## Arabidopsis thaliana GLP4 – Germin-like protein subfamily 2 member 1 [P94014]

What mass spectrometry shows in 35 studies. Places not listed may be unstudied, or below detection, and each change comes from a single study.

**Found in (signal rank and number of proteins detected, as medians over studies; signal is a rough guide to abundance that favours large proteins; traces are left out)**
• root	no. 210 of 4800 (7 studies, 70 to 930)
• whole plant	no. 750 of 4500 (4 studies, 380 to 1800)
• seedling	no. 1300 of 4300 (11 studies, middle half 980 to 1600)
• seed	no. 2000 of 7800 (1 study)
• rosette	no. 1600 of 4600 (2 studies, 1400 to 1800)
• shoot	no. 1700 of 5200 (4 studies, 1600 to 1900)
• leaf	no. 1400 of 3700 (3 studies, 520 to 1700)

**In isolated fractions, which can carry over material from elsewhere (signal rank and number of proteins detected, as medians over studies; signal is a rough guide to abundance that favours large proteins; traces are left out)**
• leaf, cell wall	no. 200 of 2300 (1 study)
• leaf nuclei, nuclear extract	no. 240 of 1600 (1 study)
• rosette, apoplast	no. 210 of 820 (1 study)

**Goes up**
• leaves of 28-day-old Arabidopsis thaliana plants | pNHP1 line vs wild type | 2.5× (n=3)
• leaves of 28-day-old Arabidopsis thaliana plants | pNHP2 line vs wild type | 3.1× (n=3)
• seeds of Arabidopsis thaliana accession Cvi-0 vs seeds of Arabidopsis thaliana accession Col-0 | Cvi-0 vs Col-0, imbibed seeds, monosomal fraction | 2.4× (n=3)
• seeds of Arabidopsis thaliana accession Cvi-0 vs seeds of Arabidopsis thaliana accession Col-0 | Cvi-0 vs Col-0, imbibed seeds, polysomal fraction | 2.3× (n=3)
• 3-day-old Arabidopsis thaliana seedlings | bpg2-2 mutant vs wild type | 3× (n=3)
• 3-day-old Arabidopsis thaliana seedlings | bpg2 mutant with heterozygous uS10c deletion vs wild type | 3.7× (n=3)
• seedlings of Arabidopsis thaliana Col-0 | 150 mM NaCl for 2 days vs untreated, in Col-0 | 2.3× (n=3)
• 6-day-old Arabidopsis thaliana Col-0 seedlings | lincomycin vs untreated, in Col-0 | 2.1× (n=3)
• whole Arabidopsis thaliana plants | var1-1 mutant vs wild type, under cold stress at 12 °C | 1.7× (n=3)
• Arabidopsis thaliana plants | nitrogen starvation vs control with nitrogen, in atg5 knockout | quantified only in atg5 N starvation (n=4)